## CHLRE_02g144450v5 – Uncharacterized protein in Chlamydomonas reinhardtii

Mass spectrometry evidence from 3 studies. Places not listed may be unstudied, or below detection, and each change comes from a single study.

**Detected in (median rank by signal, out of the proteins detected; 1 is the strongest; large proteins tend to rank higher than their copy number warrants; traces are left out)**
* cultured cells | #3400 of 11000 (1 study)

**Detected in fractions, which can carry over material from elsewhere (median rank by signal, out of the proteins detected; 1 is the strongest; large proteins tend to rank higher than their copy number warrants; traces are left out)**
* cultured cells, cilia | #140 of 820 (1 study)
* cilia | #210 of 1100 (1 study)